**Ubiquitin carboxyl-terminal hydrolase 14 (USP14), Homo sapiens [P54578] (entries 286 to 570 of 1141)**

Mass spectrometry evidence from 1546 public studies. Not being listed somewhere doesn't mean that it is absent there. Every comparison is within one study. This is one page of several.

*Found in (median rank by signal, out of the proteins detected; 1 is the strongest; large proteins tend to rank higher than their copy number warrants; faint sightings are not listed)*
* HBEC3-KT cells  #600 of 4600 (1 study)
* Mono-Mac-6 cells  #680 of 6000 (1 study)
* pericytes  #710 of 6500 (1 study)
* iPSC-derived cardiomyocyte differentiation culture  #580 of 4400 (1 study)
* low-grade serous ovarian carcinoma cell lines  #660 of 5500 (1 study)
* umbilical vein endothelial cells  #570 of 4100 (6 studies, 460 to 1000)
* T47D cells  #580 of 4300 (8 studies, middle half 520 to 750)
* N/TERT keratinocytes  #610 of 4700 (1 study)
* DU145 cells  #700 of 6200 (2 studies, 540 to 860)
* foreskin fibroblasts  #490 of 3000 (3 studies, 290 to 810)
* MCF7 cells  #580 of 4200 (36 studies, middle half 470 to 800)
* NCI-H838 cells  #500 of 3100 (1 study)
* WM-266-4 cells  #440 of 2500 (1 study)
* MelJuSo cells  #640 of 5000 (2 studies, 570 to 700)
* mobilized peripheral blood CD34+ cells  #820 of 8300 (1 study)
* SUM159PT cells  #670 of 5600 (5 studies, 460 to 720)
* KCNR cells  #840 of 8700 (1 study)
* BeWo b30 cells  #570 of 4000 (1 study)
* CD8+ T cells  #460 of 2600 (3 studies, 410 to 670)
* A549-ACE2 cells (Homo sapiens with Severe acute respiratory syndrome coronavirus 2)  #680 of 5700 (3 studies, 480 to 1400)
* gingival crevicular fluid (Homo sapiens with microbial community)  #450 of 2500 (1 study)
* leukemic stem/progenitor cells  #800 of 7800 (1 study)
* H9 embryonic stem cells  #610 of 4600 (1 study)
* SKM-1 cells  #700 of 6000 (1 study)
* temporal artery  #580 of 4200 (1 study)
* vertebra  #680 of 5700 (1 study)
* T cells  #560 of 3700 (7 studies, 350 to 940)
* TT cells  #820 of 8100 (1 study)
* UPMM3 cells  #520 of 3200 (1 study)
* Merkel cell carcinoma xenograft tumor (Homo sapiens with Mus musculus)  #940 of 11000 (1 study)
* iPS cells  #530 of 3400 (5 studies, 460 to 780)
* SH-SY5Y cells  #770 of 7100 (16 studies, middle half 530 to 930)
* H4 neuroglioma cells  #540 of 3500 (1 study)
* SNU-475 cells  #290 of 1000 (1 study)
* differentiated neural progenitor cells  #700 of 5900 (1 study)
* embryonic stem cells  #770 of 7100 (6 studies, 480 to 1200)
* double-positive cells  #700 of 5800 (1 study)
* iPSC-derived cardiac cells  #760 of 6800 (1 study)
* BT-549 cells  #710 of 5900 (4 studies, 380 to 960)
* iPSC-derived cardiomyocytes  #630 of 4600 (8 studies, middle half 520 to 860)
* neuroepithelial stem cells  #530 of 3200 (1 study)
* A-498 cells  #680 of 5300 (2 studies, 580 to 770)
* C-28/I2 cells  #570 of 3800 (1 study)
* UM-UC-3 cells  #600 of 4100 (2 studies, 450 to 750)
* MKN cells  #440 of 2200 (1 study)
* Hs68 cells  #320 of 1200 (1 study)
* prostate cancer cells  #630 of 4500 (4 studies, 210 to 2100)
* MV4-11 cells  #740 of 6300 (6 studies, 450 to 1300)
* epithelial cells  #500 of 2900 (1 study)
* anterior lens capsule  #690 of 5500 (1 study)
* right atrium  #680 of 5200 (2 studies, 630 to 720)
* RPE1 cells  #520 of 3000 (5 studies, 410 to 690)
* A549-ACE2 cells  #700 of 5700 (3 studies, 540 to 1300)
* aortic endothelial cells  #730 of 6100 (2 studies, 450 to 1000)
* SU.86.86 cells  #830 of 7900 (1 study)
* MRC-5 cells  #560 of 3500 (3 studies, 460 to 620)
* neural stem cells  #860 of 8400 (2 studies, 700 to 1000)
* SK-MEL-239 cells  #640 of 4700 (1 study)
* U2OS cells  #660 of 4800 (20 studies, middle half 490 to 810)
* peripheral blood mononuclear cells  #730 of 5900 (5 studies, 500 to 960)
* neurons  #720 of 5800 (1 study)
* bronchial epithelial cells (Homo sapiens with Severe acute respiratory syndrome coronavirus 2)  #700 of 5400 (1 study)
* 22Rv1 cells  #680 of 5100 (9 studies, middle half 380 to 830)
* SeAx cells  #560 of 3500 (1 study)
* left ventricle  #680 of 5000 (5 studies, 580 to 1100)
* KM12C cells  #790 of 6800 (1 study)
* H4 cells  #690 of 5100 (1 study)
* KM12SM cells  #790 of 6700 (1 study)
* Caki-1 cells  #450 of 2200 (3 studies, 220 to 750)
* aortic valve  #600 of 3800 (1 study)
* brain microvascular endothelial cells  #680 of 4900 (5 studies, 640 to 1100)
* microglia  #830 of 7200 (1 study)
* H441 cells  #850 of 7600 (3 studies, 660 to 1600)
* SUIT-2 cells  #470 of 2300 (2 studies, 340 to 600)
* germinal vesicle oocytes  #760 of 6000 (1 study)
* valve interstitial cells  #850 of 7600 (1 study)
* left atrium  #710 of 5300 (1 study)
* platelets  #550 of 3100 (7 studies, 240 to 1000)
* SQ20B cells  #560 of 3200 (1 study)
* tumor interstitial fluid  #470 of 2200 (1 study)
* A549 cells  #780 of 6200 (30 studies, middle half 610 to 1100)
* CD3+ T cells  #550 of 3100 (1 study)
* OCI-Ly1 cells  #890 of 7900 (1 study)
* bone marrow plasma cells  #710 of 4900 (2 studies, 490 to 920)
* PSN1 cells  #950 of 8900 (1 study)
* skin fibroblasts  #630 of 3900 (10 studies, middle half 500 to 830)
* skeletal muscle myotubes  #590 of 3400 (2 studies, 380 to 800)
* OKF6/TERT1 cells  #650 of 4100 (1 study)
* CD4+ CAR-T cells  #730 of 5100 (1 study)
* ECRF24 cells  #580 of 3300 (1 study)
* iPSC-derived midbrain progenitor cells  #830 of 6700 (1 study)
* brain endothelial cells  #940 of 8500 (1 study)
* trophectoderm stem cells  #560 of 3000 (1 study)
* MEG-01 cells  #870 of 7300 (2 studies, 760 to 980)
* articular chondrocytes  #870 of 7200 (1 study)
* ALL-SIL cells  #590 of 3300 (1 study)
* acute myeloid leukemia cells  #670 of 4300 (1 study)
* U-87 MG cells  #730 of 5200 (4 studies, 380 to 980)
* MNT-1 cells  #780 of 5800 (2 studies, 510 to 1000)
* H226 cells  #580 of 3100 (1 study)
* osteoblasts  #860 of 7100 (1 study)
* skin organoid epidermis  #860 of 7100 (1 study)
* HEK293 cells  #760 of 5400 (53 studies, middle half 660 to 980)
* iPSC-derived microglia  #710 of 4800 (4 studies, 450 to 1100)
* MOLM-13 cells  #720 of 4800 (4 studies, 440 to 1100)
* midbrain organoids  #680 of 4400 (2 studies, 440 to 920)
* pericytes (Homo sapiens with Human immunodeficiency virus 1 with Severe acute respiratory syndrome coronavirus 2)  #840 of 6500 (1 study)
* NCI-H2030 cells  #780 of 5600 (2 studies, 740 to 810)
* liver endothelial cells  #950 of 8400 (1 study)
* SD-1 cells  #780 of 5700 (1 study)
* coronary artery smooth muscle cells  #620 of 3600 (2 studies, 520 to 720)
* HMEC-1 cells  #600 of 3300 (1 study)
* lung endothelial cells  #960 of 8500 (1 study)
* EBC-1 cells  #740 of 5000 (2 studies, 630 to 840)
* induced neurons  #800 of 5900 (5 studies, 570 to 1300)
* blood platelets  #530 of 2600 (4 studies, 380 to 960)
* A431/CCKBR cells  #620 of 3500 (1 study)
* occipital artery  #680 of 4200 (1 study)
* MDA-MB-415 cells  #670 of 4000 (1 study)
* cardiac endothelial cells  #960 of 8400 (1 study)
* infected red blood cells (Plasmodium falciparum with Homo sapiens)  #460 of 1900 (1 study)
* paraganglioma  #620 of 3500 (1 study)
* pleura  #780 of 5500 (1 study)
* iPSC-derived astrocytes  #870 of 6800 (4 studies, 620 to 1600)
* HPNE cells  #740 of 4900 (1 study)
* conventional CD4+ T cells  #580 of 3000 (1 study)
* adipocytes  #650 of 3700 (2 studies, 540 to 760)
* thrombus  #440 of 1800 (2 studies, 260 to 630)
* internal thoracic artery endothelial cells  #580 of 3000 (1 study)
* endothelial colony forming cells  #970 of 8300 (1 study)
* granulosa cells  #670 of 4000 (4 studies, 520 to 1500)
* substantia nigra  #740 of 4800 (3 studies, 660 to 1000)
* kidney endothelial cells  #980 of 8500 (1 study)
* OVSAHO cells  #750 of 5000 (1 study)
* NLF cells  #640 of 3600 (1 study)
* T24 cells  #710 of 4400 (4 studies, 390 to 890)
* RPTEC/TERT1 cells  #620 of 3300 (2 studies, 540 to 690)
* blood outgrowth endothelial cells  #980 of 8300 (1 study)
* colorectal tumor  #680 of 4000 (5 studies, 450 to 860)
* nasal mucosa  #680 of 4000 (1 study)
* myotubes  #540 of 2500 (3 studies, 74 to 1500)
* KGN cells  #690 of 4100 (3 studies, 580 to 1200)
* B cells  #580 of 2900 (3 studies, 460 to 1100)
* KYSE-270 cells  #990 of 8300 (1 study)
* dermal fibroblasts  #790 of 5300 (10 studies, middle half 580 to 1000)
* pericytes (Homo sapiens with Severe acute respiratory syndrome coronavirus 2)  #880 of 6500 (1 study)
* MDA-MB-231 cells  #700 of 4200 (39 studies, middle half 490 to 900)
* epiretinal membrane  #370 of 1200 (1 study)
* OCI-AML5 cells  #840 of 5900 (1 study)
* jejunal enteroids  #900 of 6700 (1 study)
* BT12 cells  #530 of 2400 (1 study)
* EOL-1 cells  #840 of 5900 (1 study)
* OMM2.5 cells  #640 of 3400 (1 study)
* brain  #750 of 4700 (5 studies, 250 to 920)
* astrocytes (Homo sapiens with Severe acute respiratory syndrome coronavirus 2)  #820 of 5600 (1 study)
* podocytes  #570 of 2700 (2 studies, 450 to 680)
* HFF-1 cells (Homo sapiens with Human betaherpesvirus 5)  #780 of 5100 (1 study)
* MCF10A cells  #640 of 3400 (11 studies, middle half 580 to 860)
* CD4+ T cells  #800 of 5200 (4 studies, 330 to 3200)
* NB4 cells  #780 of 4900 (2 studies, 770 to 790)
* K029A cells  #910 of 6600 (1 study)
* pancreatic neuroendocrine neoplasm  #930 of 7000 (1 study)
* NUGC cells  #530 of 2200 (1 study)
* hippocampus  #720 of 4100 (4 studies, 540 to 770)
* SK-N-SH cells (Homo sapiens with Severe acute respiratory syndrome coronavirus 2)  #760 of 4600 (1 study)
* hCMEC/D3 cells  #830 of 5500 (2 studies, 640 to 1000)
* A549 cells (Homo sapiens with Influenza A virus)  #940 of 7100 (4 studies, 650 to 1000)
* cerebral organoids  #820 of 5400 (9 studies, middle half 420 to 990)
* olfactory neuroepithelial cells  #610 of 2900 (1 study)
* medulloblastoma  #980 of 7700 (2 studies, 670 to 1300)
* regulatory T cells  #620 of 3100 (1 study)
* PL45 cells  #560 of 2500 (1 study)
* A549 cells (Homo sapiens with Influenza B virus)  #820 of 5300 (1 study)
* OVCAR-3 cells  #960 of 7300 (3 studies, 210 to 1100)
* colorectal cancer organoids  #760 of 4600 (4 studies, 430 to 1600)
* exocrine pancreas  #860 of 5800 (2 studies, 570 to 1200)
* liver spheroids  #880 of 5900 (1 study)
* SK-N-SH cells (Homo sapiens with Japanese encephalitis virus)  #640 of 3200 (1 study)
* prefrontal cortex  #460 of 1600 (3 studies, 440 to 540)
* SW480 and SW620 cells  #690 of 3700 (1 study)
* neural progenitor cells  #720 of 4000 (6 studies, 420 to 1100)
* Tig120 fibroblasts  #670 of 3500 (1 study)
* kidney tubulointerstitium  #940 of 6800 (1 study)
* intestinal epithelial cell monolayers  #850 of 5500 (1 study)
* bone marrow stromal cells  #610 of 2800 (2 studies, 510 to 710)
* stem cell-derived cerebral organoids  #860 of 5600 (1 study)
* WI-38 cells  #580 of 2500 (1 study)
* HCA2 fibroblasts  #510 of 2000 (1 study)
* BEAS-2B cells  #580 of 2500 (3 studies, 320 to 1500)
* carotid atherosclerotic plaque  #640 of 3000 (2 studies, 430 to 840)
* liver sinusoidal endothelial cells  #960 of 6800 (1 study)
* ABC-1 cells  #670 of 3300 (1 study)
* LM2 cells  #1000 of 7400 (1 study)
* A549 cells (Homo sapiens with Severe acute respiratory syndrome coronavirus 2)  #740 of 4100 (4 studies, 590 to 1400)
* HT-1080 cells  #820 of 5000 (5 studies, 690 to 1100)
* enteroids  #930 of 6300 (1 study)
* amygdala  #480 of 1700 (1 study)
* keratinocytes  #750 of 4100 (6 studies, 530 to 1300)
* synovial membrane  #980 of 7000 (1 study)
* peripheral blood leukemia cells  #880 of 5600 (3 studies, 870 to 1100)
* bronchial epithelial cells  #710 of 3700 (3 studies, 640 to 860)
* pluripotent stem cell-derived neurons  #750 of 4100 (1 study)
* lung tumor  #810 of 4700 (5 studies, 320 to 1000)
* HGEK-16 gingival keratinocytes (Homo sapiens with Aggregatibacter actinomycetemcomitans)  #680 of 3300 (1 study)
* lung  #680 of 3400 (9 studies, middle half 470 to 920)
* mitral valve  #640 of 3000 (1 study)
* differentiated neurons  #670 of 3200 (1 study)
* activated CD4+ T cells  #700 of 3400 (1 study)
* THP-1 cells  #790 of 4400 (19 studies, middle half 630 to 970)
* induced regulatory T cells  #700 of 3500 (1 study)
* HaCaT cells (Homo sapiens with Human alphaherpesvirus 1)  #900 of 5800 (1 study)
* iPSC-derived macrophages  #800 of 4500 (4 studies, 510 to 1600)
* astrocytes (Homo sapiens with Human immunodeficiency virus 1 with Severe acute respiratory syndrome coronavirus 2)  #890 of 5600 (1 study)
* stem cell-derived islets  #820 of 4700 (1 study)
* colon goblet cells  #980 of 6800 (1 study)
* HepG2 cells  #920 of 5800 (21 studies, middle half 640 to 1300)
* PANC-1 and stellate cell co-culture  #560 of 2200 (1 study)
* HCT116 cells  #860 of 5100 (34 studies, middle half 750 to 1100)
* skull  #780 of 4200 (2 studies, 700 to 860)
* myoblasts  #620 of 2700 (2 studies, 560 to 680)
* pancreatic stellate cells  #620 of 2600 (2 studies, 500 to 730)
* SK-N-SH cells (Homo sapiens with West Nile virus)  #680 of 3200 (1 study)
* pancreatic tumor  #860 of 5100 (4 studies, 630 to 980)
* SK-MEL-2 cells  #980 of 6600 (1 study)
* HFF-1 cells  #830 of 4700 (4 studies, 550 to 1000)
* T-REx-293 cells  #1000 of 7100 (2 studies, 630 to 1400)
* pancreatic β-like cell spheroids  #590 of 2400 (1 study)
* NT2-D1 cells  #840 of 4800 (1 study)
* sperm  #620 of 2600 (9 studies, middle half 560 to 760)
* Huh7 cells (Homo sapiens with Zika virus)  #520 of 1800 (1 study)
* myoblasts (Homo sapiens with Zika virus)  #700 of 3300 (1 study)
* SK-BR-3 cells  #910 of 5600 (3 studies, 610 to 1200)
* MDA-MB-231-LM2 cells  #910 of 5600 (1 study)
* 3D bone model  #710 of 3300 (1 study)
* JSQ-3 cells  #700 of 3300 (1 study)
* skeletal muscle interstitial fluid  #240 of 380 (1 study)
* SK-N-SH cells  #710 of 3300 (1 study)
* triple-negative breast cancer cells  #590 of 2300 (1 study)
* HUVEC-CS cells  #950 of 5900 (1 study)
* coronary artery endothelial cells  #770 of 3900 (4 studies, 640 to 910)
* NCH82 cells  #630 of 2600 (1 study)
* NCI-H23 cells  #910 of 5400 (2 studies, 360 to 1500)
* skeletal muscle  #570 of 2100 (16 studies, middle half 340 to 680)
* ACHN cells  #720 of 3400 (1 study)
* 2102Ep cells  #700 of 3200 (1 study)
* HEK293T cells (Homo sapiens with Severe acute respiratory syndrome coronavirus 2)  #900 of 5200 (1 study)
* thymus  #690 of 3100 (1 study)
* HEK293T cells  #900 of 5300 (46 studies, middle half 700 to 1100)
* right ventricle myocardium  #640 of 2600 (1 study)
* left atrial appendage  #580 of 2200 (1 study)
* breast  #810 of 4200 (4 studies, 440 to 970)
* THP-1 macrophages (Homo sapiens with Vaccinia virus)  #1100 of 7200 (1 study)
* trigeminal ganglion  #600 of 2300 (1 study)
* LPS141 cells  #1000 of 6600 (1 study)
* telencephalic organoids  #960 of 5900 (1 study)
* IMR-32 cells  #710 of 3200 (1 study)
* A549 cells (Homo sapiens with Human adenovirus C serotype 5)  #950 of 5600 (1 study)
* bone marrow mesenchymal stem cells  #800 of 4000 (3 studies, 580 to 820)
* SK-MEL-28 cells  #1100 of 7000 (2 studies, 730 to 1400)
* CD34+ bone marrow cells  #820 of 4100 (1 study)
* naive B cells  #730 of 3300 (2 studies, 540 to 920)
* NBL-S cells  #800 of 3900 (1 study)
* hTERT-BJ-5ta fibroblasts  #620 of 2300 (1 study)
* OMM2.3 cells  #740 of 3300 (1 study)
* hepatic progenitor cells  #750 of 3400 (1 study)
* HepAD38 cells  #850 of 4400 (1 study)
* liver metastasis  #1100 of 7000 (1 study)
* left ventricle myocardium  #660 of 2700 (3 studies, 560 to 700)
* white matter  #660 of 2600 (5 studies, 420 to 820)
* pancreas  #860 of 4400 (4 studies, 450 to 1100)
* MUTZ-3 cells  #840 of 4200 (1 study)
* HD-MB03 cells  #860 of 4300 (2 studies, 850 to 860)
* prostate cancer organoids  #1100 of 7100 (1 study)
* middle temporal gyrus  #740 of 3200 (1 study)
* transplanted colon organoids  #900 of 4700 (1 study)
* bile  #590 of 2000 (2 studies, 360 to 820)
* KURAMOCHI cells  #940 of 5100 (1 study)
* 786-O cells  #530 of 1600 (3 studies, 330 to 760)
* astrocytes  #830 of 4000 (3 studies, 480 to 1200)
* SiHa cells (Homo sapiens with Human papillomavirus type 16)  #820 of 3900 (1 study)
* cardiac organoids  #960 of 5200 (2 studies, 830 to 1100)
* HGEK-16 gingival keratinocytes (Homo sapiens with Aggregatibacter aphrophilus with Aggregatibacter actinomycetemcomitans)  #760 of 3300 (1 study)
* brainstem  #840 of 4000 (1 study)
* HK-2 cells  #900 of 4600 (2 studies, 720 to 1100)
* ACH-3P cells  #680 of 2600 (1 study)